DGUOK (Deoxyguanosine kinase, mitochondrial) in Homo sapiens (entries 1 to 166 of 333)

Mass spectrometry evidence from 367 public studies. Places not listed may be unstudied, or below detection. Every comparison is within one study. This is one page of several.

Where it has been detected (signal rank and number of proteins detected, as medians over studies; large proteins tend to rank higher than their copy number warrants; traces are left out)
  adrenal gland [#940 of 6300 (1 study)]
  germinal vesicle oocytes [#1000 of 6000 (1 study)]
  2-cell embryo [#1000 of 6100 (1 study)]
  sperm [#820 of 2600 (9 studies, middle half 490 to 1100)]
  skin tumor [#1300 of 6500 (1 study)]
  brain [#1400 of 5500 (2 studies, 1300 to 1500)]
  semen [#870 of 1800 (1 study)]
  endometrium [#1300 of 4000 (1 study)]
  differentiated neural progenitor cells [#1700 of 5900 (1 study)]
  prostate tumor orthograft (Homo sapiens with Mus musculus) [#1300 of 3100 (1 study)]
  blastocyst [#1800 of 5800 (1 study)]
  naive T cells [#1800 of 5400 (1 study)]
  memory T cells [#1900 of 5500 (1 study)]
  LGG275 astrocytoma cells [#1900 of 5300 (1 study)]
  paraganglioma [#1500 of 3500 (1 study)]
  right ventricle myocardium [#1400 of 2600 (1 study)]
  left ventricle myocardium [#1400 of 2700 (2 studies, 1400 to 1500)]
  iPSC-derived astrocytes [#2200 of 6000 (2 studies, 2000 to 2400)]
  craniopharyngioma [#2100 of 5300 (1 study)]
  left ventricle [#2200 of 5600 (4 studies, 1900 to 2600)]
  AML blasts [#2300 of 5800 (2 studies, 1000 to 3500)]
  valve interstitial cells [#2600 of 7600 (1 study)]
  Kasumi-1 cells [#1700 of 3000 (1 study)]
  GAMG cells [#2500 of 6600 (1 study)]
  prefrontal cortex [#2900 of 8500 (1 study)]
  conventional CD4+ T cells [#1700 of 3000 (1 study)]
  SK-MEL-2 cells [#2500 of 6600 (1 study)]
  chronic lymphocytic leukemia cells [#2000 of 3800 (3 studies, 1600 to 2100)]
  dorsolateral prefrontal cortex [#1700 of 2800 (1 study)]
  AML cells [#2500 of 6000 (3 studies, 2000 to 3100)]
  A549 cells (Homo sapiens with Influenza A virus) [#3000 of 8600 (3 studies, 1700 to 3700)]
  iPSC-derived midbrain dopaminergic neurons [#2700 of 6800 (2 studies, 2600 to 2900)]
  NCI-H2030 cells [#2600 of 6200 (1 study)]
  RKO cells [#2700 of 6500 (2 studies, 1200 to 4200)]
  iPSC-derived dopaminergic neurons [#3100 of 8800 (1 study)]
  brainstem [#2100 of 4000 (1 study)]
  CD4+CCR6+ T cells [#2400 of 5000 (1 study)]
  nasal mucosa [#2200 of 4000 (1 study)]
  cortical organoids [#2400 of 4900 (3 studies, 1800 to 3000)]
  lung tumor [#2800 of 6800 (2 studies, 1400 to 4300)]
  iPSC-derived retinal pigment epithelium [#3000 of 7600 (1 study)]
  myocardium [#2700 of 6000 (1 study)]
  BT-474 cells [#3100 of 8000 (2 studies, 2100 to 4100)]
  blood platelets [#2200 of 4100 (1 study)]
  glioma stem cells [#3200 of 8500 (2 studies, 3200 to 3300)]
  mesenchymal stem cells [#2900 of 6800 (1 study)]
  medulloblastoma tumor [#3200 of 8300 (1 study)]
  patient-derived tumoroids [#2900 of 6600 (1 study)]
  GSC456 glioblastoma stem cells [#3000 of 7000 (1 study)]
  left atrium [#2600 of 5300 (1 study)]
  CD4+ CAR-T cells [#2600 of 5100 (1 study)]
  pancreatic islets [#2700 of 5800 (2 studies, 2400 to 3100)]
  right atrial appendage [#2300 of 3900 (1 study)]
  H460 cells [#3000 of 6500 (1 study)]
  heart [#2400 of 4300 (2 studies, 2200 to 2600)]
  diffuse intrinsic pontine glioma cells [#2300 of 3800 (1 study)]
  soleus muscle [#2300 of 3600 (1 study)]
  BE(2)-C cells [#3300 of 7400 (1 study)]
  hippocampus [#2800 of 5300 (1 study)]
  iPSC-derived neurons [#3300 of 7500 (4 studies, 2500 to 4000)]
  right atrium [#2800 of 5300 (1 study)]
  anterior lens capsule [#2800 of 5500 (1 study)]
  lymphoma cell lines [#3600 of 9100 (1 study)]
  neutrophils [#2700 of 5000 (1 study)]
  induced hepatocytes [#2900 of 5900 (1 study)]
  retinal pigment epithelium [#3200 of 7100 (1 study)]
  entorhinal cortex [#2700 of 4800 (1 study)]
  regulatory T cells [#2200 of 3100 (1 study)]
  mobilized peripheral blood CD34+ cells [#3600 of 8300 (1 study)]
  bone marrow plasma cells [#3000 of 5900 (1 study)]
  organotypic epidermis [#3200 of 6700 (1 study)]
  MUTZ-3 cells [#2500 of 4200 (1 study)]
  T-ALL cells [#3400 of 7500 (1 study)]
  keratinocytes [#2300 of 3300 (1 study)]
  heart left ventricle [#3200 of 6800 (2 studies, 3000 to 3400)]
  cerebral organoids [#3400 of 7500 (3 studies, 3100 to 3500)]
  CA1 region of hippocampus [#2900 of 5300 (1 study)]
  SK-MEL-147 cells [#3600 of 8000 (1 study)]
  THP-1 macrophages (Homo sapiens with Vaccinia virus) [#3400 of 7200 (1 study)]
  astrocytes [#3000 of 5600 (1 study)]
  H1299 cells [#3500 of 7500 (2 studies, 1600 to 5400)]
  temporal artery [#2600 of 4200 (1 study)]
  kidney [#2700 of 4500 (1 study)]
  U2OS cells [#3300 of 6700 (7 studies, 2600 to 5500)]
  pancreatic neuroendocrine neoplasm [#3400 of 7000 (1 study)]
  DAOY cells [#3400 of 7000 (1 study)]
  hepatocytes [#2900 of 5100 (3 studies, 2300 to 3000)]
  liver [#2900 of 4900 (9 studies, middle half 2600 to 3200)]
  Calu-3 cells [#3500 of 7400 (2 studies, 3100 to 3900)]
  mammary epithelial and breast cancer cell lines [#2700 of 4300 (1 study)]
  VCaP cells [#3300 of 6300 (2 studies, 3200 to 3300)]
  medulloblastoma [#3600 of 7700 (2 studies, 3200 to 4100)]
  U-87 MG cells [#3000 of 5500 (2 studies, 1400 to 4700)]
  white matter [#3400 of 6900 (1 study)]
  peripheral blood mononuclear cells [#3200 of 6100 (4 studies, 2200 to 4000)]
  breast tumor [#3400 of 6700 (1 study)]
  MCF7 and T47D cells [#3600 of 7400 (1 study)]
  kidney cortex [#3300 of 6200 (1 study)]
  temporal cortex [#3100 of 5300 (1 study)]
  Huh7 cells [#3700 of 7600 (7 studies, 2600 to 5600)]
  perirhinal cortex [#3000 of 4900 (1 study)]
  Huh7 cells (Homo sapiens with Severe acute respiratory syndrome coronavirus 2) [#3700 of 7600 (1 study)]
  bronchoalveolar lavage fluid [#2900 of 4600 (1 study)]
  occipital artery [#2700 of 4200 (1 study)]
  LPS141 cells [#3900 of 8200 (1 study)]
  A549 cells (Homo sapiens with Simian adenovirus Y25 with Severe acute respiratory syndrome coronavirus 2) [#3400 of 6400 (1 study)]
  Ramos cells [#3500 of 6800 (1 study)]
  THP-1 macrophages [#3400 of 6300 (2 studies, 3200 to 3500)]
  IMR-90 cells [#3700 of 7500 (1 study)]
  astrocytes (Homo sapiens with Human immunodeficiency virus 1 with Severe acute respiratory syndrome coronavirus 2) [#3200 of 5600 (1 study)]
  fibroblasts [#3600 of 7200 (2 studies, 3200 to 4100)]
  induced neurons [#3700 of 7600 (3 studies, 3400 to 3900)]
  astrocytes (Homo sapiens with Severe acute respiratory syndrome coronavirus 2) [#3200 of 5600 (1 study)]
  N/TERT-1 keratinocytes [#3600 of 6900 (1 study)]
  iPSC-derived endothelial cells [#3600 of 6700 (1 study)]
  peripheral blood leukemia cells [#3300 of 5600 (2 studies, 2900 to 3600)]
  iPSC-derived neuronal cells [#3800 of 7600 (1 study)]
  liver metastasis [#3700 of 7000 (1 study)]
  colorectal cancer organoids [#3500 of 6400 (1 study)]
  H441 cells [#3900 of 7700 (2 studies, 2700 to 5000)]
  CD8+ CAR-T cells [#3500 of 6400 (1 study)]
  Caco-2 cells [#3700 of 7100 (2 studies, 3400 to 4000)]
  MCF7 cells [#3600 of 6700 (8 studies, middle half 3100 to 4100)]
  Calu-3 cells (Homo sapiens with Severe acute respiratory syndrome coronavirus 2) [#3800 of 7400 (3 studies, 3400 to 4000)]
  MDA-MB-231 cells [#3800 of 7700 (7 studies, 3100 to 4800)]
  T2 cells [#3000 of 4700 (1 study)]
  AMO-1 cells [#3200 of 5300 (1 study)]
  HepG2 cells [#4000 of 8000 (10 studies, middle half 3200 to 4600)]
  limbal epithelial stem cells [#2800 of 4100 (1 study)]
  SH-SY5Y cells [#3800 of 7500 (9 studies, middle half 3600 to 4500)]
  primary hepatocytes [#3300 of 5400 (2 studies, 3200 to 3300)]
  hippocampal graft (Homo sapiens with Mus musculus) [#3900 of 7600 (1 study)]
  T cells [#3200 of 5100 (1 study)]
  tumor [#3600 of 6200 (1 study)]
  iPSC-derived macrophages [#3800 of 7200 (2 studies, 3500 to 4100)]
  293T cells [#3900 of 7600 (1 study)]
  proximal tubular epithelial cells [#3600 of 6400 (1 study)]
  interventricular septum [#3300 of 5400 (1 study)]
  colon [#3400 of 5600 (2 studies, 2600 to 4200)]
  Huh7 cells (Homo sapiens with MERS coronavirus) [#3800 of 6900 (1 study)]
  HMC3 cells [#4100 of 8100 (2 studies, 4000 to 4300)]
  HMy2.C1R cells [#4000 of 7700 (1 study)]
  blood neutrophils [#3100 of 4700 (2 studies, 2800 to 3500)]
  iPSC-derived microglia [#3800 of 6700 (2 studies, 3500 to 4000)]
  choroid plexus organoids [#3700 of 6300 (1 study)]
  cerebral cortex [#3600 of 6200 (2 studies, 3500 to 3800)]
  pancreas [#3700 of 6200 (1 study)]
  NB1 cells [#4200 of 8300 (2 studies, 3900 to 4600)]
  HL-60 cells [#3500 of 5700 (1 study)]
  293T cells (Homo sapiens with Severe acute respiratory syndrome coronavirus 2) [#4000 of 7600 (1 study)]
  CD4+ T cells [#4100 of 7700 (2 studies, 3700 to 4400)]
  stem cell-derived cerebral organoids [#3500 of 5600 (1 study)]
  pelvis bone marrow [#3500 of 5500 (1 study)]
  colorectal tumor [#4700 of 10000 (1 study)]
  fibroblasts (Homo sapiens with Human betaherpesvirus 5) [#3900 of 6900 (1 study)]
  Capan-2 cells [#3300 of 4900 (1 study)]
  skin [#3200 of 4700 (1 study)]
  THP-1 cells [#3900 of 6600 (2 studies, 3600 to 4100)]
  articular chondrocytes [#4000 of 7200 (1 study)]
  Caco-2 cells (Homo sapiens with Severe acute respiratory syndrome coronavirus 2) [#4100 of 7400 (1 study)]
  SW480 cells [#4300 of 8200 (4 studies, 3000 to 5700)]
  iPSC-derived astrocytes (Homo sapiens with JC polyomavirus) [#4200 of 7600 (1 study)]
  LNCaP AI cells [#3900 of 6700 (1 study)]
  A549 cells [#4100 of 7300 (12 studies, middle half 3600 to 4500)]
  ovarian tumor [#4300 of 8100 (2 studies, 4300 to 4400)]
  HT-1080 cells [#4500 of 8500 (2 studies, 3400 to 5600)]